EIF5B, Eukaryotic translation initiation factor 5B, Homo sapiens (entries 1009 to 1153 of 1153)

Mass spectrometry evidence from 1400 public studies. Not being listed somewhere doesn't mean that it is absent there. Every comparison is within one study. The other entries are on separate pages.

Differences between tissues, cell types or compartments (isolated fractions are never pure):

archival FFPE triple-negative breast cancer tissue, laser-microdissected cellular neighborhoods; immune-enriched vs tumor-enriched cellular neighborhood: 2.3-fold lower (n=4)
Homo sapiens CD4+ T cells; nucleus vs cytosol, resting cells: 3.1-fold lower (n=3)
Homo sapiens CD4+ T cells; membrane/organelle fraction vs cytosol, resting cells: 2.3-fold lower (n=3)
Homo sapiens cultured cells; nucleus vs cytoplasm in mock-infected cells: 1.5-fold higher (n=4)
conditioned medium of human DiFi colorectal cancer cells; supermeres vs extracellular vesicle pellet, 2D culture: 2.7-fold higher (n=3)
conditioned medium of human DiFi colorectal cancer cells; exomeres vs extracellular vesicle pellet, 3D culture: 4.9-fold lower (n=3)
conditioned medium of human DiFi colorectal cancer cells; supermeres vs extracellular vesicle pellet, 3D culture: quantified only in EV pellet 3D (n=3)
Homo sapiens foreskin fibroblasts; nuclear vs cytoplasmic fraction, mock-infected: 1.9-fold lower (n=3)
Homo sapiens HEK293F cells; nuclear fraction vs cytoplasmic fraction: 6.9-fold lower (n=4)
human HEK293T cells expressing cleavable epitope-tagged REEP5; microsomes vs cell lysate: 1.6-fold lower (n=3)
human HEK293T cells expressing cleavable epitope-tagged SEC61b; microsomes vs cell lysate: 1.6-fold lower (n=3)
Homo sapiens; hepatic stellate cells vs hepatocytes: 2.5-fold higher (n=3)
Homo sapiens; Huh-7 Lunet hepatoma cells vs HEK293 cells: 1.7-fold lower (n=4)
Homo sapiens; liver sinusoidal endothelial cells vs hepatocytes: 3.2-fold higher (n=3)
Homo sapiens; low-density vs normal-density neutrophils, both from G-CSF-treated donors: 2.2-fold higher (n=6)
Homo sapiens; MCF-7 vs HEK293 cells: 1.5-fold lower (n=3)
extracellular vesicles from human MDA-MB-231 breast cancer cells; MoVes vs small EVs: 2.2-fold lower (n=3)
human neural stem cells; nucleus vs whole cell input: 2-fold higher (n=4)
human neural stem cells; nucleus vs cytosol: 2.2-fold higher (n=4)
Homo sapiens; islets vs exocrine tissue, non-pregnant: 1.6-fold lower (n=6)
Homo sapiens skeletal muscle fibers; fast-twitch vs slow-twitch fibers, before training: 4.2-fold higher (n=5)
human SW480 colorectal cancer cells; large extracellular vesicles vs cell lysate: 2.4-fold lower (n=3)
human SW480 colorectal cancer cells; small membrane-bound remnants vs cell lysate: 1.9-fold higher (n=3)
human SW620 colorectal cancer cells; large extracellular vesicles vs cell lysate: 3-fold lower (n=3)
Homo sapiens trophectoderm stem cells; extruded nanovesicles vs whole cell lysate: 1.8-fold lower (n=5)
Homo sapiens trophectoderm stem cells; extracellular vesicles vs whole cell lysate: 1.5-fold lower (n=6)

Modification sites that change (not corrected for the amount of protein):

K1085 acetylation (O60841): human HAP1 cells; HDAC3 knockout with catalytically inactive HDAC3 vs wild type: 1.3-fold lower (n=3)
K1095 acetylation (O60841): human HAP1 cells; HDAC3 knockout with catalytically inactive HDAC3 vs wild type: 1.4-fold lower (n=3)
K1152 acetylation (O60841): human HAP1 cells; HDAC3 knockout with catalytically inactive HDAC3 vs wild type: 1.5-fold lower (n=3)
K275 acetylation (O60841): human HAP1 cells; HDAC3 knockout with catalytically inactive HDAC3 vs wild type: 1.7-fold lower (n=3)
K282 acetylation (O60841): human HAP1 cells; HDAC3 knockout with catalytically inactive HDAC3 vs wild type: 1.6-fold lower (n=3)
K628 acetylation (O60841): human HAP1 cells; HDAC3 knockout with catalytically inactive HDAC3 vs wild type: 1.4-fold lower (n=3)
K921 acetylation (O60841): human HAP1 cells; HDAC3 knockout with catalytically inactive HDAC3 vs wild type: 1.5-fold lower (n=3)
S107 phosphorylation (O60841): human A549-ACE2 cells; SARS-CoV-2 infection (24 h) vs mock: 2.5-fold higher (n=3)
S107 phosphorylation (O60841): human BL-2 Burkitt lymphoma cells; 30 min anti-IgM stimulation vs unstimulated, both with DMSO solvent: 2.8-fold higher (n=2)
S107 phosphorylation (O60841): washed blood platelets from healthy adult volunteers; CRP-XL (10 µg/ml, 5 min) vs resting: 1.5-fold higher (n=5)
S107 phosphorylation (O60841): human NCI-H358 lung cancer cells; MRTX1257 (72 h) vs DMSO: 1.6-fold lower (n=4)
S107 phosphorylation (O60841): human iPSC-derived alveolar epithelial type 2 cells carrying doxycycline-inducible KRAS G12D; doxycycline-induced KRAS G12D vs vehicle: 1.3-fold higher (n=4)
S107 phosphorylation (O60841): human Jurkat T cells; activation for 15 min vs unstimulated: 3.7-fold higher (n=3)
S107 phosphorylation (O60841): human Jurkat T cells; activation for 6 h vs unstimulated: 3.2-fold higher (n=3)
S107 phosphorylation (O60841): human Jurkat T cells; activation for 18 h vs unstimulated: 1.7-fold higher (n=3)
S107 phosphorylation (O60841): human MIA PaCa-2 pancreatic cancer cells; MRTX1257 (24 h) vs DMSO: 1.7-fold higher (n=4)
S107 phosphorylation (A0A087WUT6): human OE19 oesophageal adenocarcinoma cells; lapatinib (24 h) vs DMSO: 12-fold lower (n=3)
S107 phosphorylation (O60841): human OVCAR5 ovarian cancer cells; cisplatin for 24 h vs untreated, V5 control cells: 2.2-fold higher (n=4)
S107 phosphorylation (O60841): human SW-480 colorectal adenocarcinoma cells; LB-100 (4 µM, 12 h) vs untreated: 2-fold higher (n=4)
S107 phosphorylation (A0A087WUT6): human U2OS cells; thapsigargin (1 h) vs DMSO control: 3.5-fold higher (n=4)
S113 phosphorylation (O60841): human A549-ACE2 cells; SARS-CoV-2 infection (24 h) vs mock: 2.2-fold higher (n=3)
S113 phosphorylation (O60841): washed blood platelets from healthy adult volunteers; CRP-XL (10 µg/ml, 5 min) vs resting: 1.8-fold lower (n=5)
S113 phosphorylation (O60841): human NCI-H358 lung cancer cells; MRTX1257 (72 h) vs DMSO: 1.3-fold lower (n=4)
S113 phosphorylation (O60841): human Jurkat T cells; activation for 15 min vs unstimulated: 3.1-fold higher (n=3)
S113 phosphorylation (O60841): human Jurkat T cells; activation for 6 h vs unstimulated: 3.1-fold higher (n=3)
S113 phosphorylation (O60841): human Jurkat T cells; activation for 18 h vs unstimulated: 1.6-fold higher (n=3)
S113 phosphorylation (O60841): human OVCAR5 ovarian cancer cells; cisplatin for 24 h vs untreated, V5 control cells: 2.6-fold higher (n=4)
S113 phosphorylation (O60841): human OVCAR-8 ovarian cancer cells; brigatinib (2.5 µM, 24 h) vs untreated: 1.4-fold higher (n=3)
S113 phosphorylation (O60841): human retinal pigment epithelial cells; okadaic acid vs untreated: 1.4-fold lower (n=3)
S113 phosphorylation (O60841): human SW-480 colorectal adenocarcinoma cells; LB-100 (4 µM, 12 h) vs untreated: 2-fold higher (n=4)
S1168 phosphorylation (O60841): human NCI-H358 lung cancer cells; MRTX1257 (72 h) vs DMSO: 1.6-fold lower (n=4)
S1168 phosphorylation (O60841): human OVCAR5 ovarian cancer cells; cisplatin for 24 h vs untreated, V5-CT45 cells: 2-fold lower (n=4)
S121 phosphorylation (O60841): human PANC-1 pancreatic carcinoma cells; vvDD-IL2 vaccinia virus infection vs mock: 3.2-fold higher (n=4)
S135 phosphorylation (O60841): human Jurkat T cells; activation for 15 min vs unstimulated: 3.8-fold higher (n=3)
S135 phosphorylation (O60841): human Jurkat T cells; activation for 6 h vs unstimulated: 6.4-fold higher (n=3)
S135 phosphorylation (O60841): human Jurkat T cells; activation for 18 h vs unstimulated: 4.6-fold higher (n=3)
S135 phosphorylation (O60841): mononuclear cells from acute myeloid leukemia patient blood, snap-frozen; overnight delay vs direct processing, both snap-frozen: 2.2-fold lower (n=2)
S135 phosphorylation (O60841): human retinal pigment epithelial cells; okadaic acid vs untreated: 1.5-fold lower (n=3)
S135 phosphorylation (A0A087WUT6): human RPE-1 retinal pigment epithelial cells; DYRK1A(WT)-SFB overexpression vs parental: 1.5-fold higher (n=4)
S135 phosphorylation (A0A087WUT6): human RPE-1 retinal pigment epithelial cells; kinase-dead DYRK1A(K188R)-SFB vs wild-type DYRK1A-SFB overexpression: 1.5-fold lower (n=4)
S135 phosphorylation (O60841): human SW837 colorectal cancer cells; MRTX1257 (24 h) vs DMSO: 1.6-fold higher (n=4)
S135 and/or S137 phosphorylation (O60841): human primary CD8+ T cells; prostaglandin E2 vs untreated: 2.4-fold lower (n=5)
S137 phosphorylation (O60841): washed blood platelets from healthy adult volunteers; CRP-XL (10 µg/ml, 5 min) vs resting: 2-fold lower (n=5)
S137 phosphorylation (O60841): human Jurkat T cells; activation for 15 min vs unstimulated: 3.8-fold higher (n=3)
S137 phosphorylation (O60841): human Jurkat T cells; activation for 6 h vs unstimulated: 6.4-fold higher (n=3)
S137 phosphorylation (O60841): human Jurkat T cells; activation for 18 h vs unstimulated: 4.4-fold higher (n=3)
S137 phosphorylation (O60841): mononuclear cells from acute myeloid leukemia patient blood, snap-frozen; overnight delay vs direct processing, both snap-frozen: 2.2-fold lower (n=2)
S137 phosphorylation (O60841): human MIA PaCa-2 pancreatic cancer cells; MRTX1257 (24 h) vs DMSO: 2-fold higher (n=4)
S137 phosphorylation (O60841): human MM.1S multiple myeloma cells; z-VAD-FMK added to carfilzomib vs carfilzomib alone: 2-fold higher (n=3)
S137 phosphorylation (A0A087WUT6): human OE19 oesophageal adenocarcinoma cells; lapatinib (24 h) vs DMSO: 2.3-fold higher (n=3)
S137 phosphorylation (O60841): human retinal pigment epithelial cells; okadaic acid vs untreated: 1.4-fold lower (n=3)
S137 phosphorylation (O60841): human SW837 colorectal cancer cells; MRTX1257 (24 h) vs DMSO: 1.5-fold higher (n=4)
S164 phosphorylation (O60841): washed blood platelets from healthy adult volunteers; CRP-XL (10 µg/ml, 5 min) vs resting: 1.3-fold lower (n=5)
S164 phosphorylation (O60841): human NCI-H358 lung cancer cells; MRTX1257 (72 h) vs DMSO: 1.4-fold lower (n=4)
S164 phosphorylation (O60841): human liver cancer cells; PIM3 overexpression vs control: 2.2-fold lower (n=3)
S164 phosphorylation (O60841): human retinal pigment epithelial cells; okadaic acid vs untreated: 1.4-fold lower (n=3)
S164 phosphorylation (O60841): human SW837 colorectal cancer cells; MRTX1257 (24 h) vs DMSO: 1.3-fold lower (n=4)
S164 phosphorylation (O60841): human SW837 colorectal cancer cells; MRTX1257 (72 h) vs DMSO: 2.1-fold lower (n=4)
S171 phosphorylation (O60841): human PANC-1 pancreatic carcinoma cells; vvDD-IL2 vaccinia virus infection vs mock: 1.8-fold higher (n=4)
S171 phosphorylation (O60841): human retinal pigment epithelial cells; okadaic acid vs untreated: 1.4-fold lower (n=3)
S182 phosphorylation (O60841): human OVCAR5 ovarian cancer cells; cisplatin for 24 h vs untreated, V5-CT45 cells: 2.9-fold higher (n=4)
S183 phosphorylation (O60841): human OVCAR5 ovarian cancer cells; cisplatin for 24 h vs untreated, V5-CT45 cells: 2.5-fold higher (n=4)
S186 phosphorylation (O60841): human A549 cells; HBSS starvation (1 h) vs fed DMEM: 2-fold lower (n=6)
S186 phosphorylation (O60841): human BE(2)-C MYCN-amplified neuroblastoma cells; MitoQ vs untreated: quantified only in MitoQ (n=3)
S186 phosphorylation (O60841): human HEL erythroleukemia cells carrying JAK2 V617F; YBX1 shRNA knockdown vs non-targeting shRNA: 3.1-fold higher (n=4)
S186 phosphorylation (O60841): human MIA PaCa-2 pancreatic cancer cells grown in 3D ultra-low adherence culture; ARS-1620 (24 h) vs DMSO: 19-fold higher (n=3)
S186 phosphorylation (O60841): human MIA PaCa-2 pancreatic cancer cells; MRTX1257 (24 h) vs DMSO: 2.7-fold higher (n=4)
S186 phosphorylation (O60841): human MIA PaCa-2 cells; 10% serum (10 min) vs untreated: 4.5-fold lower (n=4)
S186 phosphorylation (A0A087WUT6): human MM.1S multiple myeloma cells; 18 nM carfilzomib (24 h) vs DMSO: 39-fold higher (n=3)
S186 phosphorylation (A0A087WUT6): human OE19 oesophageal adenocarcinoma cells; lapatinib (2 h) vs DMSO: 36-fold higher (n=3)
S186 phosphorylation (A0A087WUT6): human OE19 oesophageal adenocarcinoma cells; lapatinib (24 h) vs DMSO: 3.2-fold higher (n=3)
S186 phosphorylation (O60841): human SW837 colorectal cancer cells; MRTX1257 (72 h) vs DMSO: 1.3-fold higher (n=4)
S186 phosphorylation (O60841): human U937 cells (control clones); TNF plus Smac mimetic plus IDN-6556 vs TNF plus Smac mimetic (3 h): 4.3-fold lower (n=7)
S190 phosphorylation (O60841): human MIA PaCa-2 pancreatic cancer cells; MRTX1257 (24 h) vs DMSO: 3.7-fold higher (n=4)
S190 phosphorylation (A0A087WUT6): human MM.1S multiple myeloma cells; 18 nM carfilzomib (24 h) vs DMSO: 11-fold higher (n=3)
S190 phosphorylation (O60841): human MM.1S multiple myeloma cells; z-VAD-FMK added to carfilzomib vs carfilzomib alone: 3.1-fold lower (n=3)
S190 phosphorylation (O60841): human OVCAR5 ovarian cancer cells; cisplatin for 24 h vs untreated, V5-CT45 cells: 2.7-fold higher (n=4)
S190 phosphorylation (A0A087WUT6): human RPE-1 retinal pigment epithelial cells; DYRK1A(WT)-SFB overexpression vs parental: 2.5-fold higher (n=4)
S190 phosphorylation (O60841): human SW837 colorectal cancer cells; MRTX1257 (72 h) vs DMSO: 1.7-fold higher (n=4)
S190 phosphorylation (O60841): human U937 cells (control clones); TNF (3 h) vs DMSO vehicle: 3.4-fold higher (n=7)
S214 phosphorylation (O60841): washed blood platelets from healthy adult volunteers; CRP-XL (10 µg/ml, 5 min) vs resting: 1.5-fold lower (n=5)
S214 phosphorylation (O60841): human OVCAR5 ovarian cancer cells; cisplatin for 24 h vs untreated, V5 control cells: 2-fold higher (n=4)
S214 phosphorylation (O60841): human retinal pigment epithelial cells; okadaic acid vs untreated: 1.4-fold lower (n=3)
S214 phosphorylation (A0A087WUT6): human RPE-1 retinal pigment epithelial cells; kinase-dead DYRK1A(K188R)-SFB vs wild-type DYRK1A-SFB overexpression: 1.5-fold lower (n=4)
S214 phosphorylation (O60841): human pluripotent stem cells differentiating into cerebral organoids; 8 days vs 0 min of differentiation: 1.3-fold lower (n=4)
S214 phosphorylation (O60841): human SW837 colorectal cancer cells; MRTX1257 (72 h) vs DMSO: 1.7-fold lower (n=4)
S214 phosphorylation (O60841): human T24 bladder cancer cells; hypoxia and glucose deprivation vs normoxia and glucose-replete: 1.8-fold higher (n=3)
S295 phosphorylation (O60841): human A549 cells; HBSS starvation (1 h) vs fed DMEM: 2-fold lower (n=6)
S435 phosphorylation (O60841): human retinal pigment epithelial cells; okadaic acid vs untreated: 7.3-fold higher (n=3)
S435 phosphorylation (O60841): human SW-480 colorectal adenocarcinoma cells; LB-100 (4 µM, 12 h) vs untreated: quantified only in LB-100 (n=4)
S438 phosphorylation (O60841): human BT-474 cells; 10% serum (10 min) vs untreated: 3-fold lower (n=4)
S438 phosphorylation (O60841): human cardiac myocytes (HCM) in culture; 10% serum (10 min) vs untreated: 2-fold lower (n=4)
S438 phosphorylation (O60841): human DLD-1 cells; 10% serum (10 min) vs untreated: 1.9-fold lower (n=4)
S460 phosphorylation (O60841): human PANC-1 pancreatic carcinoma cells; vvDD-IL2 vaccinia virus infection vs mock: 1.7-fold higher (n=4)
S575 phosphorylation (O60841): human PANC-1 pancreatic carcinoma cells; vvDD-IL2 vaccinia virus infection vs mock: 3.1-fold higher (n=4)
S575 and/or T578 phosphorylation (O60841): human foreskin fibroblast HFF-1 cells; monkeypox virus infection (24 h) vs mock: quantified only in MPXV 24 h (n=5)
S589 phosphorylation (O60841): human SW837 colorectal cancer cells; MRTX1257 (72 h) vs DMSO: 5.3-fold higher (n=4)
S595 phosphorylation (O60841): human MIA PaCa-2 pancreatic cancer cells; MRTX1257 (24 h) vs DMSO: 2.4-fold higher (n=4)
S595 phosphorylation (O60841): human SW837 colorectal cancer cells; MRTX1257 (72 h) vs DMSO: 4.7-fold higher (n=4)
S66 phosphorylation (O60841): human MIA PaCa-2 pancreatic cancer cells; MRTX1257 (24 h) vs DMSO: 1.9-fold higher (n=4)
S66 phosphorylation (O60841): human PANC-1 pancreatic carcinoma cells; vvDD-IL2 vaccinia virus infection vs mock: 3.1-fold higher (n=4)
S66 phosphorylation (O60841): human retinal pigment epithelial cells; okadaic acid vs untreated: 7.1-fold higher (n=3)
S66 phosphorylation (O60841): human pluripotent stem cells differentiating into cerebral organoids; 8 days vs 0 min of differentiation: 1.4-fold lower (n=4)
S93 phosphorylation (O60841): human PANC-1 pancreatic carcinoma cells; vvDD-IL2 vaccinia virus infection vs mock: 2.3-fold higher (n=4)
T286 phosphorylation (O60841): human cardiac myocytes (HCM) in culture; 10% serum (10 min) vs untreated: 1.6-fold lower (n=4)
T301 phosphorylation (O60841): human BL-2 Burkitt lymphoma cells; 30 min anti-IgM stimulation vs unstimulated, both with DMSO solvent: 2.1-fold lower (n=2)
T301 phosphorylation (O60841): human HaCaT cells; 10% serum (10 min) vs untreated: 2.1-fold lower (n=4)
T301 phosphorylation (O60841): human MIA PaCa-2 cells; 10% serum (10 min) vs untreated: 3.8-fold lower (n=4)
T301 phosphorylation (O60841): human OVCAR5 ovarian cancer cells; cisplatin for 24 h vs untreated, V5 control cells: 4.2-fold higher (n=4)
T301 phosphorylation (O60841): human OVCAR5 ovarian cancer cells; cisplatin for 24 h vs untreated, V5-CT45 cells: 7.3-fold higher (n=4)
T301 phosphorylation (O60841): human PANC-1 pancreatic carcinoma cells; vvDD-IL2 vaccinia virus infection vs mock: 1.3-fold lower (n=4)
T301 phosphorylation (O60841): human retinal pigment epithelial cells; okadaic acid vs untreated: 1.4-fold higher (n=3)
T301 phosphorylation (O60841): human SW-480 colorectal adenocarcinoma cells; LB-100 (4 µM, 12 h) vs untreated: 2.4-fold higher (n=4)
T303 phosphorylation (O60841): human A549 cells; HBSS starvation (1 h) vs fed DMEM: 2.5-fold lower (n=6)
T303 phosphorylation (O60841): human pluripotent stem cells differentiating into cerebral organoids; 8 days vs 0 min of differentiation: 1.4-fold lower (n=4)
Y134 phosphorylation (O60841): human Jurkat T cells; activation for 6 h vs unstimulated: 6.1-fold higher (n=3)
Y134 phosphorylation (O60841): human Jurkat T cells; activation for 18 h vs unstimulated: 4.4-fold higher (n=3)
Y134 phosphorylation (O60841): human SW837 colorectal cancer cells; MRTX1257 (24 h) vs DMSO: 1.5-fold higher (n=4)
Y446 phosphorylation (O60841): human BL-2 Burkitt lymphoma cells; 30 min anti-IgM stimulation vs unstimulated, both with DMSO solvent: 3-fold higher (n=2)